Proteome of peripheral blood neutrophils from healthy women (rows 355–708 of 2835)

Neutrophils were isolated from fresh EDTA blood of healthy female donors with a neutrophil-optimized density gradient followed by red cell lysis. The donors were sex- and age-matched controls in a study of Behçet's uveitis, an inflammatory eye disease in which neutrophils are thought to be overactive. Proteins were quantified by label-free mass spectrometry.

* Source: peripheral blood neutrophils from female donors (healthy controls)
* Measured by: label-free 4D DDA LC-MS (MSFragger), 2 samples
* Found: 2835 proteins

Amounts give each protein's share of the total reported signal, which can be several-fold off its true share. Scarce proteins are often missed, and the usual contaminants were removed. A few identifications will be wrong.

SEPT7 (Septin 7, isoform CRA_a) [A0A024RA47]: 0.033%; NME2P1 (Putative nucleoside diphosphate kinase) [O60361]: 0.033%; PSMA4 (Proteasome subunit alpha type-4) [P25789]: 0.033%; BSG (Basigin) [P35613]: 0.033%; PSMB7 (Proteasome subunit beta type-7) [Q99436]: 0.033%; WDR1 (WD repeat domain 1, isoform CRA_a) [Q53GN4]: 0.033%; GDI2 (Rab GDP dissociation inhibitor beta) [P50395]: 0.032%; LILRB3 (LILRB3) [U5XHD3]: 0.032%; LBR (Delta(14)-sterol reductase LBR) [Q14739]: 0.032%; ME2 (NAD-dependent malic enzyme, mitochondrial) [P23368]: 0.032%; SERPINA3 (Alpha-1-antichymotrypsin) [P01011]: 0.032%; TPM1 (Tropomyosin 1) [H7BYY1]: 0.032%; PSMD11 (26S proteasome non-ATPase regulatory subunit 11) [O00231]: 0.032%; SEC11A (Signal peptidase complex catalytic subunit SEC11A) [P67812]: 0.032%; SPTAN1 (Spectrin alpha chain, non-erythrocytic 1) [Q13813]: 0.032%; FMNL1 (Formin-like protein 1) [O95466]: 0.032%; SCP2 (Sterol carrier protein 2) [P22307]: 0.032%; PA2G4 (Proliferation-associated protein 2G4) [Q9UQ80]: 0.031%; RAB3D (Ras-related protein Rab-3D) [O95716]: 0.031%; NME1-NME2 (Nucleoside diphosphate kinase) [Q32Q12]: 0.031%; CHIT1 (Chitotriosidase-1) [Q13231]: 0.031%; GNS (N-acetylglucosamine-6-sulfatase) [P15586]: 0.031%; LGALS3 (Galectin-3) [P17931]: 0.031%; PADI2 (Protein-arginine deiminase type-2) [Q9Y2J8]: 0.031%; ARHGDIA (Rho GDP-dissociation inhibitor 1) [P52565]: 0.03%.
RPLP2 (Large ribosomal subunit protein P2) [P05387]: 0.03%; HVCN1 (Voltage-gated hydrogen channel 1) [Q96D96]: 0.03%; PRCP (Lysosomal Pro-X carboxypeptidase) [P42785]: 0.03%; SLC25A3 (Solute carrier family 25 member 3) [Q00325]: 0.03%; DYNC1LI1 (Cytoplasmic dynein 1 light intermediate chain 1) [Q9Y6G9]: 0.03%; ALDH3B1 (Aldehyde dehydrogenase family 3 member B1) [P43353]: 0.03%; ATP6V1B2 (V-type proton ATPase subunit B, brain isoform) [P21281]: 0.029%; EEF2 (Elongation factor 2) [P13639]: 0.029%; OLR1 (Oxidized low-density lipoprotein receptor 1) [P78380]: 0.029%; HADHB (Trifunctional enzyme subunit beta, mitochondrial) [P55084]: 0.029%; TMX1 (Thioredoxin-related transmembrane protein 1) [Q9H3N1]: 0.029%; HNRNPD (Heterogeneous nuclear ribonucleoprotein D0) [Q14103]: 0.029%; RALY (RNA-binding protein Raly) [Q9UKM9]: 0.029%; HNRNPU (Heterogeneous nuclear ribonucleoprotein U) [Q00839]: 0.029%; RAB10 (Ras-related protein Rab-10) [P61026]: 0.029%; SEPTIN6 (Septin-6) [Q14141]: 0.029%; SNAP23 (Synaptosomal-associated protein 23) [O00161]: 0.029%; PDS5A (Sister chromatid cohesion protein PDS5 homolog A) [Q29RF7]: 0.029%; RHOA (Transforming protein RhoA) [P61586]: 0.029%; FLJ00293 (FLJ00293 protein) [Q6ZNK5]: 0.029%; NAP1L1 (Nucleosome assembly protein 1-like 1) [P55209]: 0.029%; C5AR1 (C5a anaphylatoxin chemotactic receptor 1) [P21730]: 0.029%; PSMB6 (Proteasome subunit beta type-6) [P28072]: 0.029%; COX5A (Cytochrome c oxidase subunit 5A, mitochondrial) [P20674]: 0.028%; PRKCB (Protein kinase C beta type) [P05771]: 0.028%.
YWHAE (14-3-3 protein epsilon) [P62258]: 0.028%; HP1BP3 (Heterochromatin protein 1-binding protein 3) [Q5SSJ5]: 0.028%; SNRPB (Small nuclear ribonucleoprotein-associated proteins B and B') [P14678]: 0.028%; MYO1F (Unconventional myosin-If) [O00160]: 0.028%; FBL (rRNA 2'-O-methyltransferase fibrillarin) [P22087]: 0.028%; ATP5F1C (ATP synthase F(1) complex subunit gamma, mitochondrial) [P36542]: 0.028%; MROH1 (Maestro heat-like repeat-containing protein family member 1) [Q8NDA8]: 0.028%; SMC3 (Structural maintenance of chromosomes protein 3) [Q9UQE7]: 0.028%; SLC25A24 (Mitochondrial adenyl nucleotide antiporter SLC25A24) [Q6NUK1]: 0.028%; TCIRG1 (V-type proton ATPase 116 kDa subunit a 3) [Q13488]: 0.028%; BCAP31 (B-cell receptor-associated protein 31) [P51572]: 0.028%; CR1 (Complement receptor type 1) [P17927]: 0.028%; GRIPAP1 (GRIP1 associated protein 1) [A0A994J484]: 0.028%; PDCD6 (Programmed cell death protein 6) [O75340]: 0.028%; SUN2 (SUN domain-containing protein 2) [Q9UH99]: 0.028%; DLST (Dihydrolipoyllysine-residue succinyltransferase component of 2-oxoglutarate dehydrogenase complex, mitochondrial) [P36957]: 0.028%; NCKAP1L (Nck-associated protein 1-like) [P55160]: 0.027%; RP2 (Protein XRP2) [O75695]: 0.027%; SPN (Leukosialin) [P16150]: 0.027%; HBG2 (Gamma-globin chain) [B7UCU6]: 0.027%; RAB2A (Ras-related protein Rab-2A) [P61019]: 0.027%; RAB44 (Ras-related protein Rab-44) [Q7Z6P3]: 0.027%; ANP32B (Acidic leucine-rich nuclear phosphoprotein 32 family member B) [Q92688]: 0.027%; HLA-A (HLA class I histocompatibility antigen, A alpha chain) [P04439]: 0.027%; ATP5PF (ATP synthase peripheral stalk subunit F6, mitochondrial) [P18859]: 0.027%.
XRCC6 (X-ray repair cross-complementing protein 6) [P12956]: 0.027%; ACO2 (Aconitate hydratase, mitochondrial) [Q99798]: 0.027%; PCBP1 (Poly(rC)-binding protein 1) [Q15365]: 0.026%; CTSA (Lysosomal protective protein) [P10619]: 0.026%; HDGF (Hepatoma-derived growth factor) [P51858]: 0.026%; LYN (Tyrosine-protein kinase) [Q6NUK7]: 0.026%; CYFIP2 (Cytoplasmic FMR1-interacting protein) [E7EVJ5]: 0.026%; QPCT (Glutaminyl-peptide cyclotransferase) [Q16769]: 0.026%; RO60 (RNA-binding protein RO60) [P10155]: 0.026%; LILRB2 (Leukocyte immunoglobulin-like receptor subfamily B member 2) [Q8N423]: 0.026%; CCT5 (T-complex protein 1 subunit epsilon) [P48643]: 0.026%; PLEK (Pleckstrin) [P08567]: 0.026%; RPS16 (Small ribosomal subunit protein uS9) [P62249]: 0.026%; DDX17 (Probable ATP-dependent RNA helicase DDX17) [Q92841]: 0.026%; DLD (Dihydrolipoyl dehydrogenase, mitochondrial) [P09622]: 0.026%; CAPG (Macrophage-capping protein) [P40121]: 0.026%; RPS20 (Small ribosomal subunit protein uS10) [P60866]: 0.026%; PSMA2 (Proteasome subunit alpha type-2) [P25787]: 0.026%; FGR (Tyrosine-protein kinase Fgr) [P09769]: 0.026%; A8K008 (Ig-like domain-containing protein): 0.026%; CLTA (Clathrin light chain A) [P09496]: 0.026%; GUSB (Beta-glucuronidase) [P08236]: 0.026%; SACM1L (Phosphatidylinositol-3-phosphatase SAC1) [Q9NTJ5]: 0.026%; RELA (RELA protein) [Q2TAM5]: 0.026%; EEF1G (Elongation factor 1-gamma) [P26641]: 0.025%.
ANXA2 (Annexin A2) [P07355]: 0.025%; STT3B (Dolichyl-diphosphooligosaccharide--protein glycosyltransferase subunit STT3B) [Q8TCJ2]: 0.025%; GALK1 (Galactokinase) [P51570]: 0.025%; TCN1 (Transcobalamin-1) [P20061]: 0.025%; TF (Serotransferrin) [P02787]: 0.025%; VDAC1 (Non-selective voltage-gated ion channel VDAC1) [P21796]: 0.025%; HMGB1P1 (High mobility group protein B1-like 1) [B2RPK0]: 0.025%; TMED10 (Transmembrane emp24 domain-containing protein 10) [P49755]: 0.025%; FERMT3 (Fermitin family homolog 3) [Q86UX7]: 0.025%; NAPA (Alpha-soluble NSF attachment protein) [P54920]: 0.025%; ST13 (Hsc70-interacting protein) [P50502]: 0.025%; RPL5 (Large ribosomal subunit protein uL18) [P46777]: 0.024%; FTH1 (Ferritin heavy chain) [P02794]: 0.024%; TPR (Nucleoprotein TPR) [P12270]: 0.024%; PHB1 (Prohibitin 1) [P35232]: 0.024%; PSME2 (Proteasome activator complex subunit 2) [Q9UL46]: 0.024%; TUBB1 (Tubulin beta-1 chain) [Q9H4B7]: 0.024%; ADGRG3 (Adhesion G protein-coupled receptor G3) [Q86Y34]: 0.024%; LILRA3 (LILRA3 protein) [H2B4M3]: 0.024%; NSF (Vesicle-fusing ATPase) [B4DH19]: 0.024%; ATP6V0D1 (V-type proton ATPase subunit d 1) [P61421]: 0.024%; PSMB5 (Proteasome subunit beta type-5) [P28074]: 0.024%; ATP5PD (ATP synthase peripheral stalk subunit d, mitochondrial) [O75947]: 0.024%; PLEC (Plectin) [Q15149]: 0.024%; IMPDH2 (Inosine-5'-monophosphate dehydrogenase 2) [P12268]: 0.024%.
NONO (Non-POU domain-containing octamer-binding protein) [Q15233]: 0.024%; LPCAT2 (Lysophosphatidylcholine acyltransferase 2) [Q7L5N7]: 0.024%; ELMO1 (Engulfment and cell motility protein 1) [Q92556]: 0.024%; PACSIN2 (Protein kinase C and casein kinase substrate in neurons protein 2) [Q9UNF0]: 0.024%; CAPNS1 (Calpain small subunit 1) [P04632]: 0.024%; LMAN1 (Protein ERGIC-53) [P49257]: 0.023%; RAB18 (Ras-related protein Rab-18) [Q9NP72]: 0.023%; SYNCRIP (Heterogeneous nuclear ribonucleoprotein Q) [O60506]: 0.023%; RPS3 (Small ribosomal subunit protein uS3) [P23396]: 0.023%; RPS19 (Small ribosomal subunit protein eS19) [P39019]: 0.023%; XRN2 (5'-3' exoribonuclease 2) [Q9H0D6]: 0.023%; DMXL1 (DmX-like protein 1) [Q9Y485]: 0.023%, found in 1 of 2; HK1 (Hexokinase-1) [P19367]: 0.023%; VPS35 (Vacuolar protein sorting-associated protein 35) [Q96QK1]: 0.023%; CCT4 (T-complex protein 1 subunit delta) [P50991]: 0.023%; GNAQ (Guanine nucleotide-binding protein G(q) subunit alpha) [P50148]: 0.023%; CLIC1 (Chloride intracellular channel protein 1) [O00299]: 0.023%; PSMB3 (Proteasome subunit beta type-3) [P49720]: 0.023%; SPCS3 (Signal peptidase complex subunit 3) [P61009]: 0.023%; GPD2 (Glycerol-3-phosphate dehydrogenase, mitochondrial) [P43304]: 0.023%; MYL1 (Myosin light chain 1/3, skeletal muscle isoform) [P05976]: 0.023%; SLC15A4 (Solute carrier family 15 member 4) [Q8N697]: 0.023%; PECAM1 (Platelet endothelial cell adhesion molecule) [P16284]: 0.023%; PRKCD (Protein kinase C delta type) [Q05655]: 0.023%; VMP1 (Vacuole membrane protein 1) [Q96GC9]: 0.023%.
IGL@ (IGL@ protein) [Q6PIQ7]: 0.022%; Q59EX4 (Phospholipid-transporting ATPase): 0.022%; HYOU1 (Hypoxia up-regulated protein 1) [Q9Y4L1]: 0.022%; ARRB2 (Beta-arrestin-2) [P32121]: 0.022%; A8K6D4 (NAD(+) kinase): 0.022%; ILK (Scaffold protein ILK) [Q13418]: 0.022%; GSTO1 (Glutathione S-transferase omega-1) [P78417]: 0.022%; APOB (Apolipoprotein B (Including Ag(X) antigen)) [C0JYY2]: 0.022%; GLYR1 (Cytokine-like nuclear factor N-PAC) [Q49A26]: 0.022%; PSMD6 (26S proteasome non-ATPase regulatory subunit 6) [Q15008]: 0.022%; SFPQ (Splicing factor, proline- and glutamine-rich) [P23246]: 0.022%; PFKL (ATP-dependent 6-phosphofructokinase, liver type) [P17858]: 0.022%; RUVBL2 (RuvB-like 2) [Q9Y230]: 0.022%; A8K329 (cDNA FLJ76656, highly similar to Homo sapiens scaffold attachment factor B (SAFB), mRNA): 0.022%; GCS1 (Mannosyl-oligosaccharide glucosidase) [Q58F09]: 0.022%; FCER1G (High affinity immunoglobulin epsilon receptor subunit gamma) [P30273]: 0.022%; AMPD3 (AMP deaminase 3) [Q01432]: 0.022%; ADAM10 (Disintegrin and metalloproteinase domain-containing protein 10) [O14672]: 0.022%; ERP44 (Endoplasmic reticulum protein 44) [A0A8I5KU76]: 0.022%; VDAC3 (Non-selective voltage-gated ion channel VDAC3) [Q9Y277]: 0.022%; CKAP4 (Cytoskeleton-associated protein 4) [Q07065]: 0.022%; HEXB (Beta-hexosaminidase) [A0A024RAJ6]: 0.022%; SH3BGRL3 (SH3 domain-binding glutamic acid-rich-like protein 3) [Q9H299]: 0.022%; RPS4X (Small ribosomal subunit protein eS4, X isoform) [P62701]: 0.021%; YWHAH (14-3-3 protein eta) [Q04917]: 0.021%.
HSPA9 (Stress-70 protein, mitochondrial) [P38646]: 0.021%; HNRNPA3 (Heterogeneous nuclear ribonucleoprotein A3) [P51991]: 0.021%; PGLYRP1 (Peptidoglycan recognition protein 1) [O75594]: 0.021%; NCSTN (Nicastrin) [Q92542]: 0.021%; LTB4R (Leukotriene B4 receptor 1) [Q15722]: 0.021%; NPM1 (Nucleophosmin) [P06748]: 0.021%; MSRA (Mitochondrial peptide methionine sulfoxide reductase) [Q9UJ68]: 0.021%; ATP6AP1 (V-type proton ATPase subunit S1) [Q15904]: 0.021%; SYNGR2 (Synaptogyrin-2) [O43760]: 0.021%; ATP5PO (ATP synthase peripheral stalk subunit OSCP, mitochondrial) [P48047]: 0.021%; MYADM (Myeloid-associated differentiation marker) [Q96S97]: 0.021%; COX7A2 (Cytochrome c oxidase subunit 7A2, mitochondrial) [P14406]: 0.021%; ATP5PB (ATP synthase peripheral stalk subunit b, mitochondrial) [P24539]: 0.021%; CHMP4B (Charged multivesicular body protein 4b) [Q9H444]: 0.021%; RPS6 (Small ribosomal subunit protein eS6) [P62753]: 0.021%; SEPT9 (Septin 9, isoform CRA_b) [A0A024R8Q0]: 0.021%; ETHE1 (Persulfide dioxygenase ETHE1, mitochondrial) [O95571]: 0.021%; A8K6K7 (Glycogen [starch] synthase): 0.021%; ZYX (Zyxin) [Q15942]: 0.021%; GNAS (GNAS complex locus) [A0A804HIH4]: 0.021%; VPS29 (Vacuolar protein sorting-associated protein 29) [Q9UBQ0]: 0.021%; MMP25 (Matrix metalloproteinase-25) [Q9NPA2]: 0.021%; VSTM1 (V-set and transmembrane domain-containing protein 1) [Q6UX27]: 0.021%; APOBR (Apolipoprotein B receptor) [Q0VD83]: 0.021%; FPR1 (fMet-Leu-Phe receptor) [P21462]: 0.021%.
ANP32E (Acidic leucine-rich nuclear phosphoprotein 32 family member E) [Q9BTT0]: 0.02%; ATP6V1G1 (V-type proton ATPase subunit G 1) [O75348]: 0.02%; HCK (Tyrosine-protein kinase HCK) [P08631]: 0.02%; GNAI3 (Guanine nucleotide-binding protein G(i) subunit alpha-3) [P08754]: 0.02%; CCDC88B (Coiled-coil domain-containing protein 88B) [A6NC98]: 0.02%; VDAC2 (Non-selective voltage-gated ion channel VDAC2) [P45880]: 0.02%; CAND1 (Cullin-associated NEDD8-dissociated protein 1) [Q86VP6]: 0.02%; SOD1 (Superoxide dismutase [Cu-Zn]) [P00441]: 0.02%; QSOX1 (Sulfhydryl oxidase 1) [O00391]: 0.02%; ADGRE5 (Adhesion G protein-coupled receptor E5) [P48960]: 0.02%; PRKDC (DNA-dependent protein kinase catalytic subunit) [P78527]: 0.02%; SSBP1 (Single-stranded DNA-binding protein, mitochondrial) [Q04837]: 0.02%; MCU (Calcium uniporter protein, mitochondrial) [Q8NE86]: 0.02%; UGGT1 (UDP-glucose:glycoprotein glucosyltransferase 1) [Q9NYU2]: 0.02%; F13A1 (Coagulation factor XIII A chain) [P00488]: 0.02%; IFITM1 (Interferon induced transmembrane protein 1 (9-27), isoform CRA_a) [A0A024R210]: 0.02%; GNA13 (Guanine nucleotide-binding protein subunit alpha-13) [Q14344]: 0.02%; ARHGAP1 (Rho GTPase-activating protein 1) [Q07960]: 0.02%; ATP1A1 (Sodium/potassium-transporting ATPase subunit alpha-1) [P05023]: 0.02%; A8K781 (cDNA FLJ75299, highly similar to Xenopus laevis proteasome (prosome, macropain) 26S subunit, ATPase 3, mRNA): 0.02%; SYPL1 (Synaptophysin like 1) [A0A994J5W6]: 0.02%; UTRN (Utrophin) [P46939]: 0.02%; CLEC5A (C-type lectin domain family 5 member A) [Q9NY25]: 0.02%; B4DVA7 (Beta-hexosaminidase): 0.02%; TMEM43 (Transmembrane protein 43) [Q9BTV4]: 0.02%.
HSD17B10 (3-hydroxyacyl-CoA dehydrogenase type-2) [Q99714]: 0.019%; PSMF1 (Proteasome inhibitor PI31 subunit) [Q92530]: 0.019%; MACROH2A2 (Core histone macro-H2A.2) [Q9P0M6]: 0.019%; GAPD (Glyceraldehyde-3-phosphate dehydrogenase) [Q5ZEY3]: 0.019%; SERPINB6 (Serpin B6) [P35237]: 0.019%; IGHM (Immunoglobulin heavy constant mu) [P01871]: 0.019%; ALDH4A1 (Delta-1-pyrroline-5-carboxylate dehydrogenase, mitochondrial) [P30038]: 0.019%; STX7 (Syntaxin-7) [O15400]: 0.019%; RPS14 (Small ribosomal subunit protein uS11) [P62263]: 0.019%; TAGLN2 (Transgelin-2) [P37802]: 0.019%; UQCRC2 (Cytochrome b-c1 complex subunit 2, mitochondrial) [P22695]: 0.019%; DNM2 (Dynamin-2) [P50570]: 0.019%; UQCRFS1 (Cytochrome b-c1 complex subunit Rieske, mitochondrial) [P47985]: 0.019%; P0DOX7 (Immunoglobulin kappa light chain): 0.019%; SERPINB10 (Serpin B10) [P48595]: 0.019%; SIGLEC5 (Sialic acid-binding Ig-like lectin 5) [O15389]: 0.019%; TP53I11 (Tumor protein p53-inducible protein 11) [O14683]: 0.019%; SRSF1 (Serine/arginine-rich splicing factor 1) [Q07955]: 0.019%; SORL1 (Sortilin-related receptor) [Q92673]: 0.019%; EVI2B (Protein EVI2B) [P34910]: 0.019%; RBCK1 (RanBP-type and C3HC4-type zinc finger-containing protein 1) [A0A8V8TMZ2]: 0.019%, found in 1 of 2; ADAM8 (Disintegrin and metalloproteinase domain-containing protein 8) [P78325]: 0.019%; DNAJC5 (DnaJ homolog subfamily C member 5) [Q9H3Z4]: 0.019%; TMBIM1 (Protein lifeguard 3) [Q969X1]: 0.019%; RHD (Blood group Rh(D) polypeptide) [Q02161]: 0.019%.
GSR (Glutathione reductase, mitochondrial) [P00390]: 0.019%; BIN2 (Bridging integrator 2) [Q9UBW5]: 0.019%; SYK (Tyrosine-protein kinase SYK) [P43405]: 0.018%; COPA (Coatomer subunit alpha) [P53621]: 0.018%; EIF3A (Eukaryotic translation initiation factor 3 subunit A) [Q14152]: 0.018%; HK2 (Hexokinase-2) [P52789]: 0.018%; ATL3 (Atlastin-3) [Q6DD88]: 0.018%; PSMB10 (Proteasome subunit beta type-10) [P40306]: 0.018%; ACADM (Medium-chain specific acyl-CoA dehydrogenase, mitochondrial) [P11310]: 0.018%; NNT (NAD(P) transhydrogenase, mitochondrial) [Q13423]: 0.018%; ATP6V0A1 (V-type proton ATPase 116 kDa subunit a 1) [Q93050]: 0.018%; ARL8B (ADP-ribosylation factor-like protein 8B) [Q9NVJ2]: 0.018%; ARL6IP5 (PRA1 family protein 3) [O75915]: 0.018%; PSMC2 (26S proteasome regulatory subunit 7) [P35998]: 0.018%; ETFA (Electron transfer flavoprotein subunit alpha, mitochondrial) [P13804]: 0.018%; TPP2 (Tripeptidyl-peptidase 2) [P29144]: 0.018%; RNASET2 (Ribonuclease T2) [O00584]: 0.018%; PSMD14 (26S proteasome non-ATPase regulatory subunit 14) [O00487]: 0.018%; GOT2 (Aspartate aminotransferase, mitochondrial) [P00505]: 0.018%; B4DQ92 (cDNA FLJ59379, highly similar to Hematopoietic lineage cell-specific protein): 0.018%; CD33 (Myeloid cell surface antigen CD33) [P20138]: 0.018%; ADD3 (Gamma-adducin) [Q9UEY8]: 0.018%; RAB6A (RAB6A, member RAS oncogene family, isoform CRA_b) [A0A024R5H8]: 0.018%; SLC16A3 (Monocarboxylate transporter 4) [O15427]: 0.018%; STXBP2 (Syntaxin-binding protein 2) [Q15833]: 0.018%.
MELTF (Melanotransferrin) [A0A8Q3WLY9]: 0.018%; ACTR1A (Alpha-centractin) [P61163]: 0.018%; ALDOC (Fructose-bisphosphate aldolase C) [P09972]: 0.018%; ACTBL2 (Beta-actin-like protein 2) [Q562R1]: 0.018%; PPP1CB (Serine/threonine-protein phosphatase PP1-beta catalytic subunit) [P62140]: 0.018%; LRRFIP1 (Leucine-rich repeat flightless-interacting protein 1) [Q32MZ4]: 0.018%; PTBP1 (Polypyrimidine tract-binding protein 1) [P26599]: 0.018%; MAN2B1 (Lysosomal alpha-mannosidase) [O00754]: 0.018%; PSMD3 (26S proteasome non-ATPase regulatory subunit 3) [O43242]: 0.018%; PSMD13 (26S proteasome non-ATPase regulatory subunit 13) [A0A024R201]: 0.018%; RAB5B (Ras-related protein Rab-5B) [P61020]: 0.018%; CD82 (CD82 antigen) [P27701]: 0.018%; DDX39B (Spliceosome RNA helicase DDX39B) [Q13838]: 0.018%; USP9X (Ubiquitin carboxyl-terminal hydrolase 9X) [Q93008]: 0.018%; ALDH2 (Aldehyde dehydrogenase, mitochondrial) [P05091]: 0.018%; HNRNPUL2 (Heterogeneous nuclear ribonucleoprotein U-like protein 2) [Q1KMD3]: 0.018%; CD58 (Lymphocyte function-associated antigen 3) [P19256]: 0.017%; RAB8A (Ras-related protein Rab-8A) [P61006]: 0.017%; SNRPD1 (Small nuclear ribonucleoprotein Sm D1) [P62314]: 0.017%; LTA4H (Leukotriene A-4 hydrolase) [P09960]: 0.017%; ALDH3A2 (Aldehyde dehydrogenase family 3 member A2) [P51648]: 0.017%; SKAP2 (Src kinase-associated phosphoprotein 2) [O75563]: 0.017%; COPB1 (Coatomer subunit beta) [P53618]: 0.017%; SCFD2 (Sec1 family domain-containing protein 2) [Q8WU76]: 0.017%; TGFB1 (Transforming growth factor beta-1 proprotein) [P01137]: 0.017%.
DOCK8 (Dedicator of cytokinesis protein 8) [Q8NF50]: 0.017%; PML (Protein PML) [P29590]: 0.017%; DHX9 (ATP-dependent RNA helicase A) [Q08211]: 0.017%; XRCC5 (X-ray repair cross-complementing protein 5) [P13010]: 0.017%; CPNE2 (Copine-2) [Q96FN4]: 0.017%; COPB2 (Coatomer subunit beta') [P35606]: 0.017%; LRG1 (Leucine-rich alpha-2-glycoprotein) [P02750]: 0.017%; SMC1A (Structural maintenance of chromosomes protein 1A) [Q14683]: 0.017%; DPP7 (Dipeptidyl peptidase 2) [Q9UHL4]: 0.017%; ITGAX (Integrin alpha-X) [P20702]: 0.017%; PSMD2 (26S proteasome non-ATPase regulatory subunit 2) [Q13200]: 0.017%; A0A384NPH0 (Epididymis secretory sperm binding protein): 0.017%; SEPTIN2 (Septin-2) [B5MCX3]: 0.017%; ADGRE3 (Adhesion G protein-coupled receptor E3) [Q9BY15]: 0.017%; MMRN1 (Multimerin-1) [Q13201]: 0.017%; HM13 (Signal peptide peptidase) [Q8TCT9]: 0.017%; DYNC1H1 (Cytoplasmic dynein 1 heavy chain 1) [Q14204]: 0.017%; DOCK11 (Dedicator of cytokinesis protein 11) [Q5JSL3]: 0.017%; NBEAL2 (Neurobeachin-like protein 2) [Q6ZNJ1]: 0.017%; SPCS1 (Signal peptidase complex subunit 1) [A0A5F9YFS9]: 0.016%; ALAD (Delta-aminolevulinic acid dehydratase) [P13716]: 0.016%; CORO1C (Coronin-1C) [Q9ULV4]: 0.016%; VPS4B (Vacuolar protein sorting-associated protein 4B) [O75351]: 0.016%; TMED2 (Transmembrane emp24 domain-containing protein 2) [Q15363]: 0.016%; ADD2 (Beta-adducin) [P35612]: 0.016%.
CYB5B (Cytochrome b5 type B) [O43169]: 0.016%; DIAPH1 (Protein diaphanous homolog 1) [O60610]: 0.016%; RUVBL1 (RuvB-like 1) [Q9Y265]: 0.016%; AHCY (Adenosylhomocysteinase) [P23526]: 0.016%; PEBP1 (Phosphatidylethanolamine-binding protein 1) [P30086]: 0.016%; PRDX1 (Peroxiredoxin-1) [Q06830]: 0.016%; STEAP4 (Metalloreductase STEAP4) [Q687X5]: 0.016%; FLII (Protein flightless-1 homolog) [Q13045]: 0.016%; SYNE1 (Nesprin-1) [Q8NF91]: 0.016%; F11R (Junctional adhesion molecule A) [Q9Y624]: 0.016%; HSDL2 (Hydroxysteroid dehydrogenase-like protein 2) [Q6YN16]: 0.016%; SPCS2 (Signal peptidase complex subunit 2) [Q15005]: 0.016%; CHCHD3 (MICOS complex subunit MIC19) [Q9NX63]: 0.016%; SF3B3 (Splicing factor 3B subunit 3) [Q15393]: 0.016%; Q0KKI6 (Immunoblobulin light chain): 0.016%; IMPDH1 (Inosine-5'-monophosphate dehydrogenase 1) [P20839]: 0.016%; MYDGF (Myeloid-derived growth factor) [Q969H8]: 0.016%; VAPA (Vesicle-associated membrane protein-associated protein A) [Q9P0L0]: 0.016%; ARHGAP45 (Rho GTPase-activating protein 45) [Q92619]: 0.016%; NPC2 (NPC intracellular cholesterol transporter 2) [P61916]: 0.016%; EXOC8 (Exocyst complex component 8) [Q8IYI6]: 0.016%, found in 1 of 2; GNG2 (Guanine nucleotide-binding protein G(I)/G(S)/G(O) subunit gamma-2) [P59768]: 0.016%; PDHA1 (Pyruvate dehydrogenase E1 component subunit alpha, somatic form, mitochondrial) [P08559]: 0.016%; TBXAS1 (Thromboxane-A synthase) [P24557]: 0.016%; FGL2 (Fibroleukin) [Q14314]: 0.016%.
RPLP0 (Large ribosomal subunit protein uL10) [P05388]: 0.016%; CHP1 (Calcineurin B homologous protein 1) [Q99653]: 0.016%; CNN2 (Calponin-2) [Q99439]: 0.016%; PTPRB (Receptor-type tyrosine-protein phosphatase beta) [P23467]: 0.016%.